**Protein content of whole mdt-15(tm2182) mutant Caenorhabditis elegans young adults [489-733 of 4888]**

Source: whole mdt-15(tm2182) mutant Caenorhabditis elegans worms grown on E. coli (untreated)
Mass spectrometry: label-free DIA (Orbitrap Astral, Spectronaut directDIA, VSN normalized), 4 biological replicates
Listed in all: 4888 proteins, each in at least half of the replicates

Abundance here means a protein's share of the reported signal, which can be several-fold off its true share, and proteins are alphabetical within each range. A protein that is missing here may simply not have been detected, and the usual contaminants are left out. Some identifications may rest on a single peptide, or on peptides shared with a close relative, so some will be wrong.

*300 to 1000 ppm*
asp-2 (Peptidase A1 domain-containing protein) [Q86NE0]; atn-1 (Alpha-actinin, sarcomeric) [Q23158]; bckd-1A (2-oxoisovalerate dehydrogenase subunit alpha, mitochondrial) [O45924]; cbd-1 (Chitin-binding domain protein cbd-1) [O45599]; CELE_F46H5.7 (AMPK1_CBM domain-containing protein) [H2L049]; CELE_F54E12.2 (Transcription termination factor 2) [G5EEW5]; cpt-2 (Calponin-homology (CH) domain-containing protein) [G5ECS9]; gsp-1 (Serine/threonine-protein phosphatase PP1-alpha) [Q27497]; gst-7 (Probable glutathione S-transferase 7) [P91253]; hsp-43 (SHSP domain-containing protein) [B0M0L8]; lap-1 (Leucine aminopeptidase 1) [P34629]; maoc-1 (MaoC-like domain-containing protein) [Q19058]; npa-1 (Nematode polyprotein allergen related, post-translationnally cleaved, the diverse 14.5 kDa cleavage products bind lipids and retinol (164.6 kD) (Npa-1)) [G5EF32]; pmt-1 (Phosphoethanolamine N-methyltransferase 1) [Q23552]; srp-7 (Serpin domain-containing protein) [A9Z1L1].

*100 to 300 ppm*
abce-1 (ABC transporter, class E) [Q9U2K8]; abcf-1 (ABC transporter domain-containing protein) [Q19554]; abcf-2 (ABC transporter domain-containing protein) [G5EFG4]; abcf-3 (ABC transporter domain-containing protein) [Q20306]; AC3.5 (Aminopeptidase-like protein AC3.5) [Q17405]; acbp-1 (Acyl-CoA-binding protein homolog 1) [O01805]; acly-1 (Probable ATP-citrate synthase) [P53585]; acs-4 (long-chain-fatty-acid--CoA ligase) [Q20121]; adh-5 (Alcohol dehydrogenase class-3) [Q17335]; ads-1 (Alkyldihydroxyacetonephosphate synthase) [O45218]; adsl-1 (Adenylosuccinate lyase) [Q21774]; ahsa-1 (Activator of Hsp90 ATPase AHSA1-like N-terminal domain-containing protein) [Q93168]; alh-4 (Aldehyde dehydrogenase) [A0A486WWU7]; alp-1 (PDZ and LIM domain protein Zasp) [G5EFL5]; alx-1 (Apoptosis-linked gene 2-interacting protein X 1) [P34552]; ampd-1 (AMP deaminase) [A0A2C9C377]; apy-1 (Apyrase apy-1) [Q19202]; argn-1 (Arginase) [A0A1X7RC97]; art-1 (Probable very-long-chain enoyl-CoA reductase art-1) [Q9N5Y2]; atad-3 (ATPase family AAA domain-containing protein 3) [Q20748]; B0272.3 (Probable 3-hydroxyacyl-CoA dehydrogenase B0272.3) [P41938]; C02D5.4 (Glutathione S-transferase omega) [D7SFI3]; C05C10.3 (Probable succinyl-CoA:3-ketoacid coenzyme A transferase, mitochondrial) [Q09450]; C10C5.3 (N-acyl-aliphatic-L-amino acid amidohydrolase) [Q17898].
C14B9.10 (Complex III subunit 9) [Q8MNV8]; C18B2.3 (Uncharacterized protein) [Q18074]; C18B2.5 (G domain-containing protein) [H2KYV3]; C27H6.8 (MYG1 protein C27H6.8) [O17606]; C36A4.4 (Probable UDP-N-acetylglucosamine pyrophosphorylase) [Q18493]; C48E7.1 (Uncharacterized protein) [O02082]; cars-1 (Cysteine--tRNA ligase, cytoplasmic) [O76618]; cas-1 (C-CAP/cofactor C-like domain-containing protein) [Q95YA9]; cct-4 (T-complex protein 1 subunit delta) [P47208]; CELE_D1086.10 (DUF281 domain-containing protein) [B1Q273]; CELE_E02D9.1 (K Homology domain-containing protein) [Q8MXD9]; CELE_E04F6.9 (Periplasmic protein) [Q19064]; CELE_F29B9.11 (Cytochrome c oxidase polypeptide VIIc) [Q9GYI1]; CELE_F32B5.1 (arginine kinase) [O01854]; CELE_F46G10.1 (BTB domain-containing protein) [Q20476]; CELE_F48E8.3 (FAD-dependent oxidoreductase 2 FAD binding domain-containing protein) [Q09567]; CELE_F49E2.5 (Nucleolar protein 16) [A0A4V0IKJ7]; CELE_F53F1.2 (NADP-dependent oxidoreductase domain-containing protein) [P91997]; CELE_K06G5.1 (VWFA domain-containing protein) [Q9XUT9]; CELE_R07E4.3 (Cytochrome b-c1 complex subunit 8) [Q21817]; CELE_R12E2.13 (MIR domain-containing protein) [O61793]; CELE_T02D1.8 (DUF4440 domain-containing protein) [G5ECA7]; CELE_T09B4.8 (Alanine--glyoxylate aminotransferase 2, mitochondrial) [O02158]; CELE_T19B10.2 (DUF19 domain-containing protein) [Q22562].
CELE_T20D4.7 (Thioredoxin domain-containing protein) [P91468]; CELE_T25C12.3 (C-type LECtin) [G5ECR0]; CELE_Y55F3AM.13 (FH2 domain-containing protein) [Q9N362]; CELE_ZK1307.8 (Glucosidase 2 subunit beta) [G5EC87]; cgh-1 (ATP-dependent RNA helicase cgh-1) [Q95YF3]; chch-3 (MICOS complex subunit MIC19) [Q21551]; clp-1 (Calpain clp-1) [P34308]; cmd-1 (Calmodulin) [O16305]; copb-2 (Probable coatomer subunit beta') [Q20168]; copd-1 (Probable coatomer subunit delta) [Q09236]; cox-5A (Cytochrome c oxidase subunit 5A, mitochondrial) [P55954]; cox-6A (Cytochrome c oxidase subunit 6A, mitochondrial) [Q20779]; cox-6c (Mitochondrial cytochrome c oxidase subunit VIc/VIIs domain-containing protein) [O76367]; cpg-1 (Chondroitin proteoglycan 1) [Q17802]; cpn-1 (CPN-1) [G5EFB5]; csq-1 (Calsequestrin) [Q20203]; cth-2 (Putative cystathionine gamma-lyase 2) [P55216]; ctps-1 (CTP synthase) [A0A8S4QD99]; ctsa-2 (Carboxypeptidase) [Q94269]; dbn-1 (DreBriN 1/DreBriN-like (Where Drebrin is from Developmentally REgulated BRaIN protein) family homolog) [Q9XUT0]; dbt-1 (Lipoamide acyltransferase component of branched-chain alpha-keto acid dehydrogenase complex, mitochondrial) [Q23571]; ddx-17 (RNA helicase) [Q9XUW5]; decr-1.3 (Probable 2,4-dienoyl-CoA reductase 3 [(3E)-enoyl-CoA-producing]) [Q22230]; dhs-14 (DeHydrogenases, Short chain) [Q9N5G3].
dlst-1 (Dihydrolipoyllysine-residue succinyltransferase component of 2-oxoglutarate dehydrogenase complex, mitochondrial) [O45148]; dnpp-1 (Aspartyl aminopeptidase) [Q19087]; dod-19 (IgGFc_binding domain-containing protein) [O61874]; dpf-4 (Peptidase S9 prolyl oligopeptidase catalytic domain-containing protein) [Q19086]; dpyd-1 (Dihydropyrimidine dehydrogenase [NADP(+)]) [Q18164]; dsc-4 (Microsomal triglyceride transfer protein homolog) [G5ECG7]; ech-7 (Enoyl-CoA hydratase, mitochondrial) [Q9NEZ8]; egl-45 (Eukaryotic translation initiation factor 3 subunit A) [P34339]; eif-2A (Eukaryotic translation initiation factor 2A) [Q19052]; eif-2gamma (protein-synthesizing GTPase) [Q95XR0]; eif-3.B (Eukaryotic translation initiation factor 3 subunit B) [Q9XWI6]; eif-3.C (Eukaryotic translation initiation factor 3 subunit C) [O02328]; eif-3.D (Eukaryotic translation initiation factor 3 subunit D) [P30642]; eif-3.I (Eukaryotic translation initiation factor 3 subunit I) [Q965S8]; epi-1 (Laminin-like protein epi-1) [Q21313]; F40A3.3 (Phosphatidylethanolamine-binding protein homolog F40A3.3) [O16264]; fau-1 (Ubiquitin-like domain-containing protein) [Q18231]; fkb-5 (peptidylprolyl isomerase) [Q95Q60]; gars-1 (Glycine--tRNA ligase) [Q10039]; gcsh-1 (Glycine cleavage system H protein) [O62122]; gcst-1 (Aminomethyltransferase) [Q22968]; gei-15 (GEX Interacting protein) [G4SI07]; gfat-2 (glutamine--fructose-6-phosphate transaminase (isomerizing)) [Q19699]; gld-1 (Female germline-specific tumor suppressor gld-1) [Q17339].
glp-4 (Valine--tRNA ligase) [Q9U1Q4]; gpdh-2 (Probable glycerol-3-phosphate dehydrogenase 2) [P34517]; gpi-1 (Glucose-6-phosphate isomerase) [Q7K707]; gsp-2 (Serine/threonine-protein phosphatase PP1-beta) [P48727]; gspd-1 (Glucose-6-phosphate 1-dehydrogenase) [Q27464]; gst-27 (Glutathione S-Transferase) [Q9NAB3]; haao-1 (3-hydroxyanthranilate 3,4-dioxygenase) [Q19341]; hacl-1 (2-hydroxyacyl-CoA lyase) [Q17474]; hgo-1 (Homogentisate 1,2-dioxygenase) [Q9Y041]; hrpa-1 (Heterogeneous nuclear ribonucleoprotein A1) [Q22037]; hrpk-1 (Heterogeneous nuclear ribonucleoprotein K homolog) [P91277]; hsp-110 (Heat shock protein 110) [Q05036]; hsp-17 (SHSP domain-containing protein) [Q20660]; iars-1 (Isoleucine--tRNA ligase, cytoplasmic) [Q21926]; ife-2 (Eukaryotic translation initiation factor 4E-2) [Q21693]; ife-3 (Eukaryotic translation initiation factor 4E-3) [O61955]; ifet-1 (Translational repressor ifet-1) [Q20898]; ifp-1 (Intermediate filament protein ifp-1) [Q09501]; immt-1 (MICOS complex subunit MIC60-1) [Q22505]; ipgm-1 (2,3-bisphosphoglycerate-independent phosphoglycerate mutase) [G5EFZ1]; kdp-1 (KASH (Klarsicht/ANC-1/Syne Homology) Domain Protein) [Q95PZ1]; kynu-1 (Kynureninase) [Q18026]; larp-1 (La-related protein 1) [D5MCN2]; lbp-5 (Fatty acid-binding protein homolog 5) [O01814].
ldh-1 (L-lactate dehydrogenase) [Q27888]; ldp-1 (Lipid droplet localized protein) [Q9GZE9]; lec-3 (32 kDa beta-galactoside-binding lectin lec-3) [Q09581]; lec-8 (Probable galaptin lec-8) [Q09610]; let-70 (Ubiquitin-conjugating enzyme E2 2) [P35129]; lin-53 (Probable histone-binding protein lin-53) [P90916]; lpd-5 (NADH dehydrogenase [ubiquinone] iron-sulfur protein 4, mitochondrial) [Q9N4L8]; lsm-7 (Sm domain-containing protein) [Q23543]; lys-1 (Lysozyme-like protein 1) [O62415]; lys-4 (LYSozyme) [Q20964]; mai-2 (ATPase inhibitor mai-2, mitochondrial) [O44441]; maph-1.2 (Microtubule-associated protein futsch) [A9UJN7]; marb-1 (Isochorismatase domain-containing protein 1) [Q20062]; mars-1 (Methionine--tRNA ligase, cytoplasmic) [Q20970]; mboa-7 (Membrane-bound acylglycerophosphatidylinositol O-acyltransferase mboa-7) [Q19468]; mlc-5 (Myosin-2 essential light chain) [Q9XVI9]; moma-1 (MICOS complex subunit MIC27) [Q21154]; mrpl-12 (Mitochondrial Ribosomal Protein, Large) [O18180]; msp-10 (Major sperm protein 10/36/56/76) [P05634]; msp-78 (Major sperm protein 78) [Q94053]; nars-1 (Asparagine--tRNA ligase, cytoplasmic) [Q19722]; ndab-2 (Acyl carrier protein) [Q20122]; ndua-8 (NADH dehydrogenase [ubiquinone] 1 alpha subcomplex subunit 8) [Q9BL03]; nduf-11 (Complex I-B14.7) [Q17512].
nduf-9 (NADH dehydrogenase [ubiquinone] 1 alpha subcomplex subunit 9, mitochondrial) [Q9N3H3]; nep-17 (Peptidase_M13_N domain-containing protein) [O45569]; nifk-1 (RRM domain-containing protein) [Q22135]; nola-3 (Putative H/ACA ribonucleoprotein complex subunit 3) [Q9XVR8]; nrfl-1 (Na(+)/H(+) exchange regulatory cofactor-like protein nrfl-1) [G5EDM4]; ntfc-1 (Cytosolic purine 5'-nucleotidase) [Q95X21]; nud-1 (Nuclear migration protein nudC) [G5EE74]; nuo-4 (NADH dehydrogenase [ubiquinone] 1 alpha subcomplex subunit 10, mitochondrial) [Q21233]; ogdh-1 (2-oxoglutarate dehydrogenase, mitochondrial) [O61199]; pars-1 (proline--tRNA ligase) [Q22620]; pas-4 (Proteasome subunit alpha type-7) [Q95005]; pbs-3 (Proteasome subunit beta type-3) [Q23237]; pbs-4 (Proteasome subunit beta type-2) [P91477]; pbs-7 (Proteasome subunit beta) [P90868]; pcn-1 (Proliferating cell nuclear antigen) [O02115]; pcyt-2.1 (ethanolamine-phosphate cytidylyltransferase) [X5LPX5]; pdhb-1 (Pyruvate dehydrogenase E1 component subunit beta, mitochondrial) [O44451]; pfd-1 (Probable prefoldin subunit 1) [Q17827]; pfd-3 (Probable prefoldin subunit 3) [O18054]; pgm-2 (Phosphoglucomutase-2) [O45934]; pgm-3 (Phosphoacetylglucosamine mutase) [Q19680]; plin-1 (Perilipin-1 homolog) [A8WHP8]; pod-2 (Acetyl-CoA carboxylase) [H2L0M0]; pqn-52 (DUF1080 domain-containing protein) [G4SL51].
qars-1 (Probable glutamine--tRNA ligase) [O62431]; ran-3 (Regulator of chromosome condensation) [Q18211]; ribo-1 (Dolichyl-diphosphooligosaccharide--protein glycosyltransferase subunit 1) [Q9GZH4]; rml-1 (UTP--glucose-1-phosphate uridylyltransferase) [Q9XUS5]; rnp-4 (RNA-binding protein rnp-4) [Q21832]; rpia-1 (Probable-ribose 5-phosphate isomerase) [P41994]; rpl-18A (Large ribosomal subunit protein eL20) [O44480]; rpl-27a (Large ribosomal subunit protein uL15) [Q9BKU5]; rpn-11 (26S proteasome non-ATPase regulatory subunit 14) [O76577]; rpn-3 (26S proteasome non-ATPase regulatory subunit 3) [Q04908]; rpn-6.1 (Probable 26S proteasome regulatory subunit rpn-6.1) [Q20938]; rps-12 (Small ribosomal subunit protein eS12) [P49196]; rps-21 (Small ribosomal subunit protein eS21) [P49197]; rpt-2 (Probable 26S proteasome regulatory subunit 4) [O16368]; rsp-1 (Probable splicing factor, arginine/serine-rich 1) [Q23121]; rsp-2 (Probable splicing factor, arginine/serine-rich 2) [Q23120]; ruvb-1 (RuvB-like 1) [O17607]; sax-7 (Neuroglian) [Q53U87]; sdha-2 (Succinate dehydrogenase [ubiquinone] flavoprotein subunit, mitochondrial) [O44954]; sdhb-1 (Succinate dehydrogenase [ubiquinone] iron-sulfur subunit, mitochondrial) [Q09545]; sec-11 (Signal peptidase complex catalytic subunit SEC11) [Q9N3D0]; sec-61.a (Translocon Sec61/SecY plug domain-containing protein) [O18239]; spig-20 (Neuropeptide-Like Protein) [Q95YC6]; spr-2 (Suppressor of presenilin-2) [Q18240].
sqv-4 (UDP-glucose 6-dehydrogenase) [Q19905]; srlf-7 (SXP/RAL-2 family protein Ani s 5-like cation-binding domain-containing protein) [Q18577]; ssp-9 (Sperm-specific class P protein 9/11) [Q23058]; stl-1 (Stomatin-like protein stl-1) [H2FLJ1]; sucg-1 (Succinate--CoA ligase [GDP-forming] subunit beta, mitochondrial) [P53589]; T25B9.9 (6-phosphogluconate dehydrogenase, decarboxylating) [Q17761]; tag-18 (Uncharacterized protein) [Q22508]; tbb-1 (Tubulin beta chain) [O17921]; tbh-1 (Tyramine beta-hydroxylase) [Q9XTQ6]; thn-2 (Pathogenesis-related protein 5-like) [Q19876]; tiar-1 (Cytotoxic granule-associated RNA binding protein tiar-1) [Q95QV8]; tomm-20 (Mitochondrial import receptor subunit TOM20 homolog) [Q19766]; tpp-2 (Tripeptidyl-peptidase 2) [Q09541]; trap-1 (Translocon-associated protein subunit alpha) [Q95XT5]; trx-4 (Thioredoxin) [Q9TXY8]; try-14 (Peptidase S1 domain-containing protein) [Q9GPA1]; tth-1 (Thymosin beta) [O17389]; ttr-17 (Transthyretin-like family protein) [Q9XWL1]; ttr-24 (TransThyretin-Related family domain) [Q9XXR4]; ttr-51 (Transthyretin-like family protein) [O62289]; txdc-12.2 (Thioredoxin domain-containing protein) [Q9N5S7]; ubc-20 (E2 ubiquitin-conjugating enzyme) [Q9TZ69]; ubql-1 (Ubiquilin) [G5EFF7]; ucr-2.2 (Peptidase M16 N-terminal domain-containing protein) [Q22370].
ufm-1 (Ubiquitin-fold modifier 1) [P34661]; unc-116 (Kinesin heavy chain) [P34540]; unc-22 (Twitchin) [Q23551]; unc-44 (AO66 ankyrin) [Q17490]; unc-70 (Spectrin beta chain) [E0AHA7]; unc-78 (Actin-interacting protein 1) [Q11176]; unc-95 (LIM domain-containing protein unc-95) [Q9NEZ5]; vab-10 (Microtubule-actin cross-linking factor 1) [A0A1N7SYP3]; vha-14 (V-type proton ATPase subunit D) [P34462]; vha-16 (V-type proton ATPase subunit) [Q95YD5]; wdr-4 (tRNA (guanine-N(7)-)-methyltransferase non-catalytic subunit) [Q23232]; zig-12 (Ig-like domain-containing protein) [Q21465]; ZK1307.1 (Uncharacterized protein ZK1307.1) [Q09359]; ztf-7 (Zinc finger protein ztf-7) [Q20448].